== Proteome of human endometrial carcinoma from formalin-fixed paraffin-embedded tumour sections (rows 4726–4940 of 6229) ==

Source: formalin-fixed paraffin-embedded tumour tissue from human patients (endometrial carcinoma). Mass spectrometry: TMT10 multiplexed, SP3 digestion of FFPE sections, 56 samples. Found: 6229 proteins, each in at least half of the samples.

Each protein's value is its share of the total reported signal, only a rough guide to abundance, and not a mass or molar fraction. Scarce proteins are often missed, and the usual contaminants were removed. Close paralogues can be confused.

4726. ODR4 – Protein odr-4 homolog [Q5SWX8]	22 ppm
4727. MAPK12 – Mitogen-activated protein kinase 12 [P53778]	22 ppm, found in 48 of 56
4728. INSR – Insulin receptor [P06213]	22 ppm, found in 40 of 56
4729. NKAP – NF-kappa-B-activating protein [Q8N5F7]	22 ppm, found in 48 of 56
4730. ISG20L2 – Interferon-stimulated 20 kDa exonuclease-like 2 [Q9H9L3]	22 ppm, found in 48 of 56
4731. PRXL2A – Peroxiredoxin-like 2A [Q9BRX8]	22 ppm, found in 48 of 56
4732. TMEM9 – Proton-transporting V-type ATPase complex assembly regulator TMEM9 [Q9P0T7]	22 ppm
4733. MGME1 – Mitochondrial genome maintenance exonuclease 1 [Q9BQP7]	22 ppm, found in 48 of 56
4734. ENPP1 – Ectonucleotide pyrophosphatase/phosphodiesterase family member 1 [P22413]	22 ppm, found in 48 of 56
4735. TBCK – TBC domain-containing protein kinase-like protein [Q8TEA7]	22 ppm, found in 48 of 56
4736. ATAD3B – ATPase family AAA domain-containing protein 3B [Q5T9A4]	22 ppm, found in 40 of 56
4737. PPIL3 – Peptidyl-prolyl cis-trans isomerase-like 3 [Q9H2H8]	22 ppm, found in 48 of 56
4738. UQCRHL – Cytochrome b-c1 complex subunit 6-like, mitochondrial [A0A096LP55]	22 ppm, found in 40 of 56
4739. RHOT1 – Mitochondrial Rho GTPase 1 [Q8IXI2]	22 ppm, found in 48 of 56
4740. CEP250 – Centrosome-associated protein CEP250 [Q9BV73]	22 ppm
4741. INTS6 – Integrator complex subunit 6 [Q9UL03]	22 ppm, found in 40 of 56
4742. CUTC – Copper homeostasis protein cutC homolog [Q9NTM9]	22 ppm, found in 48 of 56
4743. MRPL41 – Large ribosomal subunit protein mL41 [Q8IXM3]	22 ppm, found in 48 of 56
4744. NMNAT3 – Nicotinamide/nicotinic acid mononucleotide adenylyltransferase 3 [Q96T66]	21 ppm, found in 40 of 56
4745. CRYBG3 – Very large A-kinase anchor protein [Q68DQ2]	21 ppm, found in 48 of 56
4746. VAMP3 – Vesicle-associated membrane protein 3 [Q15836]	21 ppm
4747. CSNK1E – Casein kinase I isoform epsilon [P49674]	21 ppm
4748. CCDC12 – Coiled-coil domain-containing protein 12 [Q8WUD4]	21 ppm, found in 40 of 56
4749. AP5Z1 – AP-5 complex subunit zeta-1 [O43299]	21 ppm, found in 48 of 56
4750. JUND – Transcription factor JunD [P17535]	21 ppm, found in 48 of 56
4751. FASTKD5 – FAST kinase domain-containing protein 5, mitochondrial [Q7L8L6]	21 ppm, found in 40 of 56
4752. ELOVL5 – Very long chain fatty acid elongase 5 [Q9NYP7]	21 ppm
4753. TRAPPC3 – Trafficking protein particle complex subunit 3 [O43617]	21 ppm, found in 40 of 56
4754. ICAM3 – Intercellular adhesion molecule 3 [P32942]	21 ppm, found in 40 of 56
4755. DENND10P1 – Putative DENN domain-containing protein 10 B [Q6NSW5]	21 ppm
4756. DPY30 – Protein dpy-30 homolog [Q9C005]	21 ppm
4757. HPGD – 15-hydroxyprostaglandin dehydrogenase [NAD(+)] [P15428]	21 ppm, found in 48 of 56
4758. TBCEL – Tubulin-specific chaperone cofactor E-like protein [Q5QJ74]	21 ppm, found in 40 of 56
4759. TOE1 – Target of EGR1 protein 1 [Q96GM8]	21 ppm, found in 48 of 56
4760. GALNS – N-acetylgalactosamine-6-sulfatase [P34059]	21 ppm, found in 32 of 56
4761. NOPCHAP1 – NOP protein chaperone 1 [Q8N5I9]	21 ppm, found in 48 of 56
4762. ADSS1 – Adenylosuccinate synthetase isozyme 1 [Q8N142]	21 ppm, found in 48 of 56
4763. BOLA3 – BolA-like protein 3 [Q53S33]	21 ppm, found in 48 of 56
4764. PLAT – Tissue-type plasminogen activator [P00750]	21 ppm, found in 48 of 56
4765. LANCL2 – LanC-like protein 2 [Q9NS86]	21 ppm, found in 48 of 56
4766. DNAAF10 – Dynein axonemal assembly factor 10 [Q96MX6]	21 ppm, found in 48 of 56
4767. IFT56 – Intraflagellar transport protein 56 [A0AVF1]	21 ppm, found in 48 of 56
4768. C1RL – Complement C1r subcomponent-like protein [Q9NZP8]	21 ppm, found in 48 of 56
4769. SCGB1D2 – Secretoglobin family 1D member 2 [O95969]	21 ppm
4770. PLSCR1 – Phospholipid scramblase 1 [O15162]	21 ppm, found in 48 of 56
4771. CDR2L – Cerebellar degeneration-related protein 2-like [Q86X02]	21 ppm, found in 48 of 56
4772. RPL26L1 – Ribosomal protein uL24-like [Q9UNX3]	21 ppm, found in 40 of 56
4773. CBSL – Cystathionine beta-synthase-like protein [P0DN79]	21 ppm, found in 40 of 56
4774. DHX57 – Putative ATP-dependent RNA helicase DHX57 [Q6P158]	21 ppm, found in 48 of 56
4775. STX3 – Syntaxin-3 [Q13277]	21 ppm, found in 40 of 56
4776. GK – Glycerol kinase [P32189]	21 ppm
4777. PDZD8 – PDZ domain-containing protein 8 [Q8NEN9]	21 ppm, found in 40 of 56
4778. PTBP2 – Polypyrimidine tract-binding protein 2 [Q9UKA9]	21 ppm, found in 48 of 56
4779. ANGEL2 – Protein angel homolog 2 [Q5VTE6]	21 ppm
4780. GDAP1 – Ganglioside-induced differentiation-associated protein 1 [Q8TB36]	21 ppm, found in 48 of 56
4781. SEPTIN1 – Septin-1 [Q8WYJ6]	21 ppm, found in 48 of 56
4782. MCU – Calcium uniporter protein, mitochondrial [Q8NE86]	21 ppm
4783. PCP4 – Calmodulin regulator protein PCP4 [P48539]	21 ppm, found in 48 of 56
4784. CHAF1B – Chromatin assembly factor 1 subunit B [Q13112]	21 ppm, found in 48 of 56
4785. CNTN1 – Contactin-1 [Q12860]	21 ppm, found in 48 of 56
4786. GID8 – Glucose-induced degradation protein 8 homolog [Q9NWU2]	21 ppm
4787. NSD3 – Histone-lysine N-methyltransferase NSD3 [Q9BZ95]	21 ppm, found in 40 of 56
4788. CADM4 – Cell adhesion molecule 4 [Q8NFZ8]	21 ppm
4789. UTP6 – U3 small nucleolar RNA-associated protein 6 homolog [Q9NYH9]	21 ppm, found in 48 of 56
4790. TAF4 – Transcription initiation factor TFIID subunit 4 [O00268]	21 ppm
4791. CDC42BPG – Serine/threonine-protein kinase MRCK gamma [Q6DT37]	21 ppm, found in 48 of 56
4792. FUCA2 – Plasma alpha-L-fucosidase [Q9BTY2]	21 ppm, found in 40 of 56
4793. NDUFAF3 – NADH dehydrogenase [ubiquinone] 1 alpha subcomplex assembly factor 3 [Q9BU61]	21 ppm
4794. SMIM15 – Small integral membrane protein 15 [Q7Z3B0]	21 ppm, found in 32 of 56
4795. LENG9 – Leukocyte receptor cluster member 9 [Q96B70]	21 ppm, found in 48 of 56
4796. HAAO – 3-hydroxyanthranilate 3,4-dioxygenase [P46952]	21 ppm, found in 48 of 56
4797. PEX3 – Peroxisomal biogenesis factor 3 [P56589]	21 ppm
4798. RAB4B – Ras-related protein Rab-4B [P61018]	21 ppm, found in 40 of 56
4799. KHDC4 – KH homology domain-containing protein 4 [Q7Z7F0]	21 ppm
4800. CRTC3 – CREB-regulated transcription coactivator 3 [Q6UUV7]	21 ppm, found in 48 of 56
4801. VPS26B – Vacuolar protein sorting-associated protein 26B [Q4G0F5]	21 ppm
4802. RUNX1 – Runt-related transcription factor 1 [Q01196]	21 ppm, found in 48 of 56
4803. CLEC11A – C-type lectin domain family 11 member A [Q9Y240]	21 ppm, found in 48 of 56
4804. COMMD10 – COMM domain-containing protein 10 [Q9Y6G5]	21 ppm, found in 48 of 56
4805. ANKRD44 – Serine/threonine-protein phosphatase 6 regulatory ankyrin repeat subunit B [Q8N8A2]	21 ppm, found in 48 of 56
4806. TRIM4 – E3 ubiquitin-protein ligase TRIM4 [Q9C037]	21 ppm, found in 48 of 56
4807. AS3MT – Arsenite methyltransferase [Q9HBK9]	21 ppm, found in 48 of 56
4808. COL16A1 – Collagen alpha-1(XVI) chain [Q07092]	21 ppm, found in 48 of 56
4809. TRMT2A – tRNA (uracil-5-)-methyltransferase homolog A [Q8IZ69]	21 ppm, found in 48 of 56
4810. FAM161B – Protein FAM161B [Q96MY7]	21 ppm, found in 48 of 56
4811. ZCCHC9 – Zinc finger CCHC domain-containing protein 9 [Q8N567]	21 ppm, found in 40 of 56
4812. FOLR2 – Folate receptor beta [P14207]	21 ppm, found in 48 of 56
4813. GEMIN4 – Gem-associated protein 4 [P57678]	21 ppm, found in 40 of 56
4814. NF1 – Neurofibromin [P21359]	21 ppm, found in 48 of 56
4815. GLA – Alpha-galactosidase A [P06280]	21 ppm, found in 40 of 56
4816. INTS9 – Integrator complex subunit 9 [Q9NV88]	21 ppm
4817. RAB3IL1 – Guanine nucleotide exchange factor for Rab-3A [Q8TBN0]	21 ppm
4818. NUDT19 – Acyl-coenzyme A diphosphatase NUDT19 [A8MXV4]	21 ppm
4819. OTUD6B – Deubiquitinase OTUD6B [Q8N6M0]	21 ppm
4820. MRPL27 – Large ribosomal subunit protein bL27m [Q9P0M9]	20 ppm, found in 48 of 56
4821. MFF – Mitochondrial fission factor [Q9GZY8]	20 ppm
4822. VAMP7 – Vesicle-associated membrane protein 7 [P51809]	20 ppm, found in 48 of 56
4823. SMG9 – Nonsense-mediated mRNA decay factor SMG9 [Q9H0W8]	20 ppm
4824. TAF9 – Transcription initiation factor TFIID subunit 9 [Q16594]	20 ppm
4825. SETD1A – Histone-lysine N-methyltransferase SETD1A [O15047]	20 ppm
4826. SCD – Stearoyl-CoA desaturase [O00767]	20 ppm, found in 48 of 56
4827. TRIP4 – Activating signal cointegrator 1 [Q15650]	20 ppm, found in 40 of 56
4828. CLCN7 – H(+)/Cl(-) exchange transporter 7 [P51798]	20 ppm
4829. ENY2 – Transcription and mRNA export factor ENY2 [Q9NPA8]	20 ppm
4830. ELP3 – Elongator complex protein 3 [Q9H9T3]	20 ppm, found in 48 of 56
4831. CDIPT – CDP-diacylglycerol--inositol 3-phosphatidyltransferase [O14735]	20 ppm, found in 48 of 56
4832. HPS6 – BLOC-2 complex member HPS6 [Q86YV9]	20 ppm
4833. RAPGEF1 – Rap guanine nucleotide exchange factor 1 [Q13905]	20 ppm
4834. CHUK – Inhibitor of nuclear factor kappa-B kinase subunit alpha [O15111]	20 ppm, found in 40 of 56
4835. HSDL1 – Inactive hydroxysteroid dehydrogenase-like protein 1 [Q3SXM5]	20 ppm, found in 40 of 56
4836. RELL1 – RELT-like protein 1 [Q8IUW5]	20 ppm
4837. FOSL2 – Fos-related antigen 2 [P15408]	20 ppm, found in 40 of 56
4838. LRCH4 – Leucine-rich repeat and calponin homology domain-containing protein 4 [O75427]	20 ppm, found in 40 of 56
4839. C11orf96 – Uncharacterized protein C11orf96 [Q7Z7L8]	20 ppm
4840. AMPD3 – AMP deaminase 3 [Q01432]	20 ppm, found in 40 of 56
4841. RGS19 – Regulator of G-protein signaling 19 [P49795]	20 ppm, found in 48 of 56
4842. BLOC1S3 – Biogenesis of lysosome-related organelles complex 1 subunit 3 [Q6QNY0]	20 ppm
4843. TRAM1 – Translocating chain-associated membrane protein 1 [Q15629]	20 ppm, found in 48 of 56
4844. NAT14 – Probable N-acetyltransferase 14 [Q8WUY8]	20 ppm
4845. OGDHL – 2-oxoglutarate dehydrogenase-like, mitochondrial [Q9ULD0]	20 ppm, found in 48 of 56
4846. SYNJ2BP – Synaptojanin-2-binding protein [P57105]	20 ppm, found in 48 of 56
4847. WDR13 – WD repeat-containing protein 13 [Q9H1Z4]	20 ppm
4848. HINT3 – Adenosine 5'-monophosphoramidase HINT3 [Q9NQE9]	20 ppm
4849. ERGIC2 – Endoplasmic reticulum-Golgi intermediate compartment protein 2 [Q96RQ1]	20 ppm, found in 40 of 56
4850. NPM3 – Nucleoplasmin-3 [O75607]	20 ppm, found in 40 of 56
4851. DENND1A – DENN domain-containing protein 1A [Q8TEH3]	20 ppm, found in 40 of 56
4852. WASHC3 – WASH complex subunit 3 [Q9Y3C0]	20 ppm, found in 48 of 56
4853. CRLF3 – Cytokine receptor-like factor 3 [Q8IUI8]	20 ppm, found in 48 of 56
4854. SELENOP – Selenoprotein P [P49908]	20 ppm, found in 48 of 56
4855. BLTP1 – Bridge-like lipid transfer protein family member 1 [Q2LD37]	20 ppm, found in 48 of 56
4856. POLG – DNA polymerase subunit gamma-1 [P54098]	20 ppm
4857. IGKV1-5 – Immunoglobulin kappa variable 1-5 [P01602]	20 ppm, found in 40 of 56
4858. UTP4 – U3 small nucleolar RNA-associated protein 4 homolog [Q969X6]	20 ppm, found in 48 of 56
4859. EMC7 – Endoplasmic reticulum membrane protein complex subunit 7 [Q9NPA0]	20 ppm, found in 40 of 56
4860. PODN – Podocan [Q7Z5L7]	20 ppm, found in 48 of 56
4861. PIAS2 – E3 SUMO-protein ligase PIAS2 [O75928]	20 ppm, found in 48 of 56
4862. MRPS30 – Large ribosomal subunit protein mL65 [Q9NP92]	20 ppm, found in 48 of 56
4863. IRF3 – Interferon regulatory factor 3 [Q14653]	20 ppm, found in 48 of 56
4864. RARS2 – Probable arginine--tRNA ligase, mitochondrial [Q5T160]	20 ppm, found in 40 of 56
4865. RIOX2 – Ribosomal oxygenase 2 [Q8IUF8]	20 ppm
4866. LAMTOR2 – Ragulator complex protein LAMTOR2 [Q9Y2Q5]	20 ppm
4867. CRTAP – Cartilage-associated protein [O75718]	20 ppm, found in 48 of 56
4868. BRAT1 – Integrator complex assembly factor BRAT1 [Q6PJG6]	20 ppm
4869. UNC119B – Protein unc-119 homolog B [A6NIH7]	20 ppm
4870. ALG11 – GDP-Man:Man(3)GlcNAc(2)-PP-Dol alpha-1,2-mannosyltransferase [Q2TAA5]	20 ppm, found in 48 of 56
4871. POGK – Pogo transposable element with KRAB domain [Q9P215]	20 ppm, found in 32 of 56
4872. NDST1 – Bifunctional heparan sulfate N-deacetylase/N-sulfotransferase 1 [P52848]	20 ppm, found in 40 of 56
4873. NUP42 – Nucleoporin NUP42 [O15504]	20 ppm
4874. GATB – Glutamyl-tRNA(Gln) amidotransferase subunit B, mitochondrial [O75879]	20 ppm, found in 40 of 56
4875. SCRN2 – Secernin-2 [Q96FV2]	20 ppm, found in 48 of 56
4876. NT5C3A – Cytosolic 5'-nucleotidase 3A [Q9H0P0]	20 ppm, found in 32 of 56
4877. INTS4 – Integrator complex subunit 4 [Q96HW7]	20 ppm
4878. RNF169 – E3 ubiquitin-protein ligase RNF169 [Q8NCN4]	20 ppm, found in 48 of 56
4879. CELF2 – CUGBP Elav-like family member 2 [O95319]	20 ppm, found in 48 of 56
4880. DCK – Deoxycytidine kinase [P27707]	20 ppm
4881. LZTS2 – Leucine zipper putative tumor suppressor 2 [Q9BRK4]	20 ppm, found in 48 of 56
4882. SPN – Leukosialin [P16150]	20 ppm, found in 32 of 56
4883. IKBKB – Inhibitor of nuclear factor kappa-B kinase subunit beta [O14920]	20 ppm
4884. NFKBIE – NF-kappa-B inhibitor epsilon [O00221]	20 ppm, found in 48 of 56
4885. SDK1 – Protein sidekick-1 [Q7Z5N4]	20 ppm, found in 48 of 56
4886. GPC4 – Glypican-4 [O75487]	20 ppm, found in 48 of 56
4887. CDKAL1 – Threonylcarbamoyladenosine tRNA methylthiotransferase [Q5VV42]	20 ppm, found in 48 of 56
4888. DTX3 – Probable E3 ubiquitin-protein ligase DTX3 [Q8N9I9]	20 ppm
4889. COMMD8 – COMM domain-containing protein 8 [Q9NX08]	20 ppm, found in 48 of 56
4890. STAT2 – Signal transducer and activator of transcription 2 [P52630]	20 ppm
4891. TOR1AIP2 – Torsin-1A-interacting protein 2 [Q8NFQ8]	19 ppm
4892. TBC1D4 – TBC1 domain family member 4 [O60343]	19 ppm, found in 48 of 56
4893. TLE4 – Transducin-like enhancer protein 4 [Q04727]	19 ppm, found in 40 of 56
4894. CRTC2 – CREB-regulated transcription coactivator 2 [Q53ET0]	19 ppm, found in 48 of 56
4895. GRN – Progranulin [P28799]	19 ppm, found in 40 of 56
4896. RELB – Transcription factor RelB [Q01201]	19 ppm, found in 48 of 56
4897. SPNS1 – Protein spinster homolog 1 [Q9H2V7]	19 ppm
4898. MACO1 – Macoilin [Q8N5G2]	19 ppm, found in 32 of 56
4899. MEF2D – Myocyte-specific enhancer factor 2D [Q14814]	19 ppm, found in 48 of 56
4900. GTF2E1 – General transcription factor IIE subunit 1 [P29083]	19 ppm, found in 40 of 56
4901. NOS1AP – Carboxyl-terminal PDZ ligand of neuronal nitric oxide synthase protein [O75052]	19 ppm, found in 40 of 56
4902. MTX2 – Metaxin-2 [O75431]	19 ppm
4903. SUZ12 – Polycomb protein SUZ12 [Q15022]	19 ppm, found in 40 of 56
4904. COL4A3 – Collagen alpha-3(IV) chain [Q01955]	19 ppm, found in 40 of 56
4905. VWA2 – von Willebrand factor A domain-containing protein 2 [Q5GFL6]	19 ppm, found in 40 of 56
4906. BORCS6 – BLOC-1-related complex subunit 6 [Q96GS4]	19 ppm
4907. CDH3 – Cadherin-3 [P22223]	19 ppm
4908. CEP135 – Centrosomal protein of 135 kDa [Q66GS9]	19 ppm, found in 48 of 56
4909. CCDC51 – Mitochondrial potassium channel [Q96ER9]	19 ppm, found in 48 of 56
4910. PROS1 – Vitamin K-dependent protein S [P07225]	19 ppm, found in 48 of 56
4911. XYLB – Xylulose kinase [O75191]	19 ppm
4912. C17orf75 – Protein Njmu-R1 [Q9HAS0]	19 ppm, found in 40 of 56
4913. ZFPL1 – Zinc finger protein-like 1 [O95159]	19 ppm, found in 48 of 56
4914. ZSCAN18 – Zinc finger and SCAN domain-containing protein 18 [Q8TBC5]	19 ppm, found in 48 of 56
4915. CADPS2 – Calcium-dependent secretion activator 2 [Q86UW7]	19 ppm, found in 32 of 56
4916. CDH5 – Cadherin-5 [P33151]	19 ppm
4917. MTA3 – Metastasis-associated protein MTA3 [Q9BTC8]	19 ppm
4918. SEPSECS – O-phosphoseryl-tRNA(Sec) selenium transferase [Q9HD40]	19 ppm, found in 40 of 56
4919. PRUNE2 – Protein prune homolog 2 [Q8WUY3]	19 ppm, found in 48 of 56
4920. ZNF148 – Zinc finger protein 148 [Q9UQR1]	19 ppm
4921. TSC1 – Hamartin [Q92574]	19 ppm
4922. RAB2B – Ras-related protein Rab-2B [Q8WUD1]	19 ppm
4923. C3orf38 – Uncharacterized protein C3orf38 [Q5JPI3]	19 ppm, found in 40 of 56
4924. CTH – Cystathionine gamma-lyase [P32929]	19 ppm
4925. C9orf78 – Splicing factor C9orf78 [Q9NZ63]	19 ppm, found in 48 of 56
4926. FARS2 – Phenylalanine--tRNA ligase, mitochondrial [O95363]	19 ppm, found in 40 of 56
4927. PDK3 – [Pyruvate dehydrogenase (acetyl-transferring)] kinase isozyme 3, mitochondrial [Q15120]	19 ppm, found in 48 of 56
4928. EP300 – Histone acetyltransferase p300 [Q09472]	19 ppm
4929. HMGXB4 – HMG domain-containing protein 4 [Q9UGU5]	19 ppm, found in 40 of 56
4930. CA9 – Carbonic anhydrase 9 [Q16790]	19 ppm
4931. FABP4 – Fatty acid-binding protein, adipocyte [P15090]	19 ppm, found in 48 of 56
4932. BCL2L13 – Bcl-2-like protein 13 [Q9BXK5]	19 ppm, found in 40 of 56
4933. GABARAP – Gamma-aminobutyric acid receptor-associated protein [O95166]	19 ppm, found in 32 of 56
4934. RASSF2 – Ras association domain-containing protein 2 [P50749]	19 ppm, found in 48 of 56
4935. COQ6 – Ubiquinone biosynthesis monooxygenase COQ6, mitochondrial [Q9Y2Z9]	19 ppm, found in 32 of 56
4936. SULF2 – Extracellular sulfatase Sulf-2 [Q8IWU5]	19 ppm, found in 48 of 56
4937. DOCK10 – Dedicator of cytokinesis protein 10 [Q96BY6]	19 ppm, found in 40 of 56
4938. C1QA – Complement C1q subcomponent subunit A [P02745]	19 ppm
4939. AP1G2 – AP-1 complex subunit gamma-like 2 [O75843]	19 ppm, found in 48 of 56
4940. USP6NL – USP6 N-terminal-like protein [Q92738]	19 ppm, found in 55 of 56